Title: L-galactono-1,4-lactone dehydrogenase 1, mitochondrial (GLDH1), Oryza sativa

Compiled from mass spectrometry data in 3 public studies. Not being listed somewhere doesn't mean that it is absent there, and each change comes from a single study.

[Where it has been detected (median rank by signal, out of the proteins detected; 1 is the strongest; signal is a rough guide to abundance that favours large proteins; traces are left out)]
* leaf	no. 1900 of 6200 (3 studies, 1700 to 4500)
* leaf (Oryza sativa with Magnaporthe oryzae)	no. 1400 of 2300 (1 study)
* seed	no. 4100 of 6000 (1 study)